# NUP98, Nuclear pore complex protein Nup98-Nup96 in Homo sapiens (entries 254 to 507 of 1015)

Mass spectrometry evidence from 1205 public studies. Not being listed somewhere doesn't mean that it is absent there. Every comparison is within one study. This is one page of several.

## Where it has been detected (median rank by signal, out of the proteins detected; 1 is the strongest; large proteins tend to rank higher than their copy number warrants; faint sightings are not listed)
  H9 embryonic stem cells; rank 980 of 4600 (1 study)
  A549 cells; rank 1100 of 6200 (30 studies, middle half 720 to 1500)
  nasal mucosa; rank 920 of 4000 (1 study)
  LN-229 cells; rank 780 of 2900 (1 study)
  UM-UC-3 cells; rank 940 of 4100 (2 studies, 730 to 1200)
  pancreatic stroma; rank 1100 of 5300 (1 study)
  lymphoblastoid cells; rank 880 of 3600 (2 studies, 360 to 1400)
  A549 cells (Homo sapiens with Influenza B virus); rank 1100 of 5300 (1 study)
  naive T cells; rank 1100 of 5400 (1 study)
  T47D cells; rank 1000 of 4800 (7 studies, 400 to 1700)
  MO3.13 cells; rank 630 of 1800 (4 studies, 470 to 900)
  MDA-MB-231 cells; rank 990 of 4500 (37 studies, middle half 710 to 1400)
  HK-2 cells (Homo sapiens with Severe acute respiratory syndrome coronavirus 2); rank 980 of 4300 (1 study)
  KM12 cells; rank 1100 of 5500 (2 studies, 1000 to 1200)
  HL-60 cells; rank 920 of 3800 (5 studies, 280 to 1700)
  cartilage chondrocytes; rank 830 of 3100 (1 study)
  medulloblastoma; rank 1300 of 7700 (2 studies, 1200 to 1500)
  MRC-5 cells (Homo sapiens with Simian adenovirus Y25 with Severe acute respiratory syndrome coronavirus 2); rank 1100 of 5900 (1 study)
  glioblastoma stem cells; rank 810 of 2900 (2 studies, 580 to 1000)
  HT-29 cells; rank 1300 of 7100 (6 studies, 540 to 2200)
  PC-3 cells; rank 1100 of 5800 (10 studies, middle half 920 to 1400)
  honeycomb cyst airway; rank 890 of 3500 (1 study)
  NB4 cells; rank 1100 of 4900 (2 studies, 770 to 1300)
  H460 cells; rank 1000 of 4800 (2 studies, 870 to 1200)
  KCNR cells; rank 1400 of 8700 (1 study)
  HepG2 cells; rank 1200 of 5800 (21 studies, middle half 730 to 1600)
  hepatic stellate cells; rank 1200 of 6400 (1 study)
  OPM-2 cells; rank 1400 of 8100 (1 study)
  OVCAR-3 cells; rank 1300 of 7300 (3 studies, 700 to 2000)
  HEK293T cells; rank 1100 of 5400 (43 studies, middle half 850 to 1500)
  NT2-D1 cells; rank 1100 of 4800 (1 study)
  AC16 cells (Homo sapiens with Severe acute respiratory syndrome coronavirus 2); rank 1000 of 4400 (1 study)
  SK-N-SH cells; rank 910 of 3300 (1 study)
  BeWo b30 cells; rank 1000 of 4000 (1 study)
  MFM223 and MDA-MB-231 cells; rank 1300 of 6900 (1 study)
  MD55A3 cells; rank 1400 of 7700 (1 study)
  RPMI-8226 cells; rank 1300 of 6200 (2 studies, 810 to 1700)
  DAOY cells; rank 1200 of 5900 (2 studies, 720 to 1800)
  QBI-293 cells; rank 1300 of 7000 (1 study)
  RMG-1 cells; rank 810 of 2500 (1 study)
  brain endothelial cells; rank 1500 of 8500 (1 study)
  WaGa cells (Homo sapiens with Merkel cell polyomavirus); rank 1000 of 4200 (1 study)
  iPSC-derived astrocytes (Homo sapiens with JC polyomavirus); rank 1400 of 7600 (1 study)
  ovarian carcinoma; rank 1100 of 4400 (1 study)
  MKL-1 cells (Homo sapiens with Merkel cell polyomavirus); rank 1000 of 3900 (1 study)
  SK-N-SH cells (Homo sapiens with Japanese encephalitis virus); rank 920 of 3200 (1 study)
  OE33 cells; rank 1100 of 4600 (2 studies, 660 to 1500)
  A673 cells; rank 1300 of 5900 (2 studies, 1200 to 1300)
  Jurkat cells; rank 1300 of 5900 (18 studies, middle half 1100 to 1900)
  MRC-5 cells; rank 1100 of 4700 (2 studies, 990 to 1300)
  medulloblastoma tumor; rank 1500 of 8300 (1 study)
  HepAD38 cells; rank 1100 of 4400 (1 study)
  HEK293 cells; rank 1300 of 5900 (48 studies, middle half 850 to 1600)
  CD34+ bone marrow cells; rank 1100 of 4100 (1 study)
  trophectoderm-like cells; rank 1500 of 8600 (1 study)
  NCI-H23 cells; rank 1200 of 5400 (2 studies)
  U2OS cells; rank 1200 of 4800 (20 studies, middle half 810 to 1600)
  induced neurons; rank 1400 of 6700 (4 studies, 860 to 1600)
  H441 cells; rank 1500 of 7600 (3 studies, 1100 to 1800)
  peripheral blood leukocytes; rank 1100 of 4100 (1 study)
  U251 cells; rank 1200 of 5400 (3 studies, 1200 to 1400)
  HaCaT cells; rank 1100 of 3900 (7 studies, 580 to 1700)
  cerebral organoids; rank 1300 of 6100 (7 studies, 480 to 3100)
  kidney endothelial cells; rank 1600 of 8500 (1 study)
  PSN1 cells; rank 1600 of 8900 (1 study)
  NCI-H660 cells; rank 1700 of 9500 (1 study)
  melanoma; rank 1500 of 7300 (3 studies, 1400 to 3100)
  SK-N-SH cells (Homo sapiens with West Nile virus); rank 970 of 3200 (1 study)
  bone marrow plasma cells; rank 1200 of 4900 (2 studies, 750 to 1700)
  bronchial epithelial cells (Homo sapiens with Severe acute respiratory syndrome coronavirus 2); rank 1300 of 5400 (1 study)
  SNU-387 cells; rank 1400 of 6300 (2 studies, 320 to 2400)
  22Rv1 cells; rank 1200 of 5200 (7 studies, 690 to 2600)
  KGN cells; rank 1100 of 4100 (3 studies, 1000 to 2600)
  HEK293T cells (Homo sapiens with Severe acute respiratory syndrome coronavirus 2); rank 1300 of 5200 (1 study)
  A2780 cells; rank 1400 of 6100 (4 studies, 1100 to 1600)
  enteroids; rank 1400 of 6300 (1 study)
  lung endothelial cells; rank 1600 of 8500 (1 study)
  Panc-1 cells; rank 1300 of 5600 (8 studies)
  HFF-1 cells (Homo sapiens with Human betaherpesvirus 5); rank 1200 of 5100 (1 study)
  Burkitt lymphoma tumor; rank 1200 of 4900 (1 study)
  HPAC cells; rank 1100 of 4300 (2 studies, 660 to 1600)
  MEG-01 cells; rank 1500 of 7300 (2 studies, 1300 to 1700)
  bronchial epithelial cells (Homo sapiens with Severe acute respiratory syndrome-related coronavirus); rank 1300 of 5400 (1 study)
  451Lu cells; rank 1100 of 4000 (1 study)
  CD4+ T cells; rank 1300 of 5200 (4 studies, 660 to 1300)
  143B cells; rank 1200 of 4500 (1 study)
  PNT1A cells; rank 1300 of 5300 (1 study)
  PeTa cells; rank 1100 of 3700 (1 study)
  P12-ICHIKAWA cells; rank 1000 of 3300 (1 study)
  1411H cells; rank 810 of 2100 (1 study)
  N/TERT keratinocytes; rank 1200 of 4700 (1 study)
  neural progenitor cells; rank 1400 of 6500 (4 studies, 980 to 1700)
  EBC-1 cells; rank 1300 of 5000 (2 studies, 1200 to 1300)
  SUP-T1 cells; rank 1000 of 3100 (1 study)
  MNT-1 cells; rank 1400 of 5800 (2 studies, 340 to 2400)
  SK-N-SH cells (Homo sapiens with Severe acute respiratory syndrome coronavirus 2); rank 1200 of 4600 (1 study)
  iPSC-derived microglia; rank 1500 of 6700 (2 studies, 1200 to 1700)
  iPSC-derived cardiomyocytes; rank 1400 of 6100 (6 studies, 530 to 3000)
  HUVEC-CS cells; rank 1400 of 5900 (1 study)
  KM12SM cells; rank 1500 of 6700 (1 study)
  cortical organoids; rank 1300 of 4900 (4 studies, 780 to 1800)
  iPSC-derived endothelial cells; rank 1500 of 6700 (1 study)
  CD8+ CAR-T cells; rank 1400 of 6400 (1 study)
  organotypic epidermis; rank 1500 of 6700 (1 study)
  LUHMES cells; rank 1300 of 4700 (2 studies, 870 to 1700)
  trophoblast stem cells; rank 1300 of 5200 (2 studies, 900 to 1800)
  VCaP cells; rank 1500 of 6300 (2 studies, 1200 to 1700)
  PEER cells; rank 1100 of 3400 (1 study)
  breast cell lines; rank 900 of 2300 (1 study)
  CCRF-CEM cells; rank 1100 of 3600 (1 study)
  MOLT-16 cells; rank 1100 of 3400 (1 study)
  MCF10A cells; rank 1200 of 4500 (10 studies, middle half 1100 to 1500)
  neuroblastoma cells; rank 970 of 2700 (2 studies, 830 to 1100)
  MM.1S cells; rank 1400 of 5600 (8 studies, middle half 1100 to 1800)
  MelJuSo cells; rank 1300 of 5000 (2 studies, 1200 to 1500)
  JHOC-5 cells; rank 1600 of 6900 (2 studies, 1200 to 1900)
  ChiPS4 cells; rank 1200 of 3900 (1 study)
  A1847 cells; rank 1300 of 4400 (1 study)
  lung microvascular endothelial cells; rank 1300 of 4600 (1 study)
  LOUCY cells; rank 1200 of 3600 (1 study)
  thymus; rank 1100 of 3100 (1 study)
  HK-2 cells; rank 1300 of 4600 (2 studies, 1100 to 1500)
  Huh7 cells (Homo sapiens with Poliovirus); rank 810 of 1800 (1 study)
  liver endothelial cells; rank 1800 of 8400 (1 study)
  sperm; rank 1100 of 3300 (8 studies, middle half 800 to 1400)
  BxPC-3 cells; rank 1100 of 3400 (2 studies)
  cardiac endothelial cells; rank 1800 of 8400 (1 study)
  dermal lymphatic endothelial cells; rank 1300 of 4600 (1 study)
  olfactory neuroepithelial cells; rank 1100 of 2900 (1 study)
  iPSC-derived podocytes; rank 1100 of 3400 (1 study)
  DLD-1 cells; rank 1200 of 3800 (9 studies, middle half 1100 to 1700)
  SUIT-2.028 cells; rank 810 of 1700 (1 study)
  Huh1 cells; rank 1500 of 5900 (2 studies, 840 to 2200)
  ALL-SIL cells; rank 1100 of 3300 (1 study)
  activated CD4+ T cells; rank 1200 of 3400 (1 study)
  SK-MEL-2 cells; rank 1600 of 6600 (1 study)
  ovarian tumor; rank 1700 of 7300 (3 studies, 1200 to 2000)
  THP-1 cells; rank 1300 of 4400 (19 studies, middle half 900 to 1600)
  Huh7 cells (Homo sapiens with Zika virus); rank 850 of 1800 (1 study)
  HUVEC; rank 1600 of 6500 (5 studies, 1100 to 1800)
  bone marrow mesenchymal stem cells; rank 1500 of 5500 (2 studies, 490 to 2500)
  NCH82 cells; rank 1000 of 2600 (1 study)
  RERF-LC-KJ cells; rank 1100 of 3300 (1 study)
  SW48 cells; rank 1200 of 3400 (1 study)
  MOLM-13 cells; rank 1400 of 4800 (4 studies, 700 to 2100)
  EGI-1 cells; rank 1500 of 5800 (1 study)
  NBL-S cells; rank 1300 of 3900 (1 study)
  ventricular zone; rank 1000 of 2600 (1 study)
  LS174T cells; rank 1400 of 4700 (2 studies, 1200 to 1600)
  Expi293F cells; rank 1200 of 3400 (1 study)
  blood outgrowth endothelial cells; rank 1900 of 8300 (1 study)
  chronic lymphocytic leukemia cells; rank 1300 of 3800 (3 studies, 860 to 1500)
  A549 cells (Homo sapiens with Severe acute respiratory syndrome coronavirus 2); rank 1300 of 4100 (4 studies, 790 to 1500)
  aortic endothelial cells; rank 1600 of 6100 (2 studies)
  pancreatic tumor; rank 1900 of 8200 (2 studies, 1700 to 2000)
  AC16 cells; rank 1700 of 6500 (2 studies, 1400 to 1900)
  CHP-212 cells; rank 900 of 1900 (1 study)
  RPTEC/TERT1 cells; rank 1200 of 3300 (2 studies, 1100 to 1300)
  AsPC-1 cells; rank 1300 of 4000 (3 studies, 940 to 1500)
  A549-ACE2 cells (Homo sapiens with Severe acute respiratory syndrome-related coronavirus); rank 1600 of 5700 (1 study)
  granulosa cells; rank 1500 of 5200 (2 studies, 1000 to 2000)
  hCMEC/D3 cells; rank 1500 of 5500 (2 studies, 1500 to 1600)
  MCF-7 cells; rank 1500 of 5400 (25 studies, middle half 920 to 2100)
  cholangiocytes; rank 1800 of 7500 (1 study)
  motor cortex; rank 1200 of 3000 (1 study)
  MV4-11 cells; rank 1700 of 6700 (5 studies, 750 to 2100)
  endothelial colony forming cells; rank 1900 of 8300 (1 study)
  MUTZ-3 cells; rank 1400 of 4200 (1 study)
  AML cells; rank 1600 of 5800 (4 studies, 220 to 2500)
  prostate cancer organoids; rank 1800 of 7100 (1 study)
  H1299 cells; rank 1800 of 7300 (3 studies, 670 to 2100)
  T cells; rank 1300 of 4000 (5 studies, 330 to 1400)
  H1975 cells; rank 1200 of 3000 (1 study)
  exocrine pancreas parenchyma; rank 1600 of 5900 (1 study)
  HPB-ALL cells; rank 1200 of 3200 (1 study)
  foreskin fibroblasts; rank 1500 of 5100 (2 studies, 980 to 2100)
  KM12C cells; rank 1800 of 6800 (1 study)
  pluripotent stem cell-derived neurons; rank 1400 of 4100 (1 study)
  HPAF-II cells; rank 1300 of 3800 (2 studies, 980 to 1700)
  induced regulatory T cells; rank 1300 of 3500 (1 study)
  A431 cells; rank 1900 of 8000 (2 studies, 630 to 3200)
  IGROV1 cells; rank 1600 of 5200 (1 study)
  meibomian gland carcinoma cells; rank 1300 of 3800 (1 study)
  mobilized peripheral blood CD34+ cells; rank 2000 of 8300 (1 study)
  NLF cells; rank 1300 of 3600 (1 study)
  HD-MB03 cells; rank 1400 of 4300 (2 studies, 1400 to 1500)
  OCI cells; rank 1200 of 2900 (1 study)
  LPS141 cells; rank 1800 of 6600 (1 study)
  colorectal cancer organoids; rank 1700 of 6200 (3 studies, 710 to 2400)
  lung; rank 1900 of 7300 (4 studies, 1000 to 2600)
  H4 neuroglioma cells; rank 1300 of 3500 (1 study)
  induced hepatocytes; rank 1700 of 5900 (1 study)
  HFF-1 cells (Homo sapiens with Monkeypox virus); rank 1200 of 3000 (1 study)
  A431/CCKBR cells; rank 1300 of 3500 (1 study)
  embryo; rank 770 of 1200 (1 study)
  triple-negative breast cancer cells; rank 1100 of 2300 (1 study)
  HSB-2 cells; rank 1300 of 3300 (1 study)
  adrenal gland; rank 1900 of 6900 (2 studies, 1800 to 1900)
  liver spheroids; rank 1700 of 5900 (1 study)
  Huh7 cells (Homo sapiens with Dengue virus); rank 960 of 1800 (1 study)
  colon organoids; rank 1600 of 5400 (2 studies, 1600 to 1700)
  keratinocytes; rank 1400 of 4100 (6 studies, 940 to 2500)
  umbilical vein endothelial cells; rank 1700 of 5600 (4 studies, 1200 to 2100)
  leukemic stem/progenitor cells; rank 2000 of 7800 (1 study)
  regulatory T cells; rank 1300 of 3100 (1 study)
  KARPAS-45 cells; rank 1300 of 3400 (1 study)
  coronary artery endothelial cells; rank 1600 of 4700 (3 studies, 1300 to 2200)
  articular chondrocytes; rank 1900 of 7200 (1 study)
  cortical plate; rank 1200 of 2600 (1 study)
  BT40 cells; rank 1500 of 4600 (1 study)
  WPMY-1 cells; rank 1300 of 3100 (1 study)
  skin fibroblasts; rank 1500 of 4300 (6 studies, 680 to 1900)
  internal thoracic artery endothelial cells; rank 1300 of 3000 (1 study)
  telencephalic organoids; rank 1800 of 5900 (1 study)
  neural stem cell spheroids; rank 1200 of 2600 (1 study)
  pancreatic cancer cells; rank 1800 of 6300 (3 studies, 440 to 1900)
  bone marrow leukemic blasts; rank 1100 of 2200 (1 study)
  pancreatic cancer cell lines; rank 1400 of 3500 (1 study)
  pancreatic islets; rank 1600 of 4700 (3 studies, 1500 to 2200)
  lung tumor; rank 1600 of 4700 (5 studies, 1300 to 2500)
  Ishikawa cells; rank 1700 of 5400 (2 studies, 980 to 2400)
  breast tumor; rank 1500 of 4400 (6 studies, 1100 to 1900)
  HFF-1 cells; rank 1600 of 4700 (4 studies, 1200 to 2100)
  mammary epithelial and breast cancer cell lines; rank 1500 of 4300 (1 study)
  glioblastoma cells; rank 1900 of 6400 (5 studies, 520 to 2500)
  pelvis bone marrow; rank 1700 of 5500 (1 study)
  SCaBER cells; rank 1700 of 5400 (1 study)
  LN-18 cells; rank 1100 of 2300 (1 study)
  HEL cells; rank 1800 of 5500 (1 study)
  frontal lobe; rank 1300 of 3000 (1 study)
  iPSC-derived cardiomyocyte differentiation culture; rank 1600 of 4400 (1 study)
  CHLA-266 cells; rank 1300 of 2700 (1 study)
  glioma stem cells; rank 2000 of 7000 (3 studies, 1300 to 2000)
  CuFi-5 cells; rank 1500 of 3700 (1 study)
  ACHN cells; rank 1400 of 3400 (1 study)
  SEM cells; rank 2200 of 8100 (1 study)
  colon cancer cells; rank 1900 of 6100 (1 study)
  BT12 cells; rank 1200 of 2400 (1 study)
  iPSC-derived neurons; rank 2000 of 6800 (6 studies, 820 to 3600)
  kidney organoids; rank 1500 of 3800 (2 studies)
  THP-1 macrophages; rank 1700 of 4800 (9 studies, middle half 1300 to 1800)
  SK-OV-3 cells; rank 1500 of 3900 (5 studies, 1100 to 1700)
  synovial fibroblasts; rank 1900 of 6000 (1 study)
  esophagus; rank 1800 of 5800 (3 studies, 1600 to 2000)
  iPSC-derived astrocytes; rank 2000 of 6800 (4 studies, 1300 to 2100)
  UPMD2 cells; rank 1400 of 3200 (1 study)
  PL45 cells; rank 1200 of 2500 (1 study)
  HBEC3-KT cells; rank 1700 of 4600 (1 study)
  liver metastasis; rank 2100 of 7000 (1 study)
  RPE1 cells; rank 1700 of 4600 (3 studies, 1200 to 1900)
  RT-112 cells; rank 1300 of 2600 (2 studies, 1100 to 1400)
  UMRC-2 cells; rank 1200 of 2400 (1 study)
  HCT-15 cells; rank 1900 of 5900 (2 studies, 1600 to 2200)
  dentate gyrus; rank 1700 of 4900 (1 study)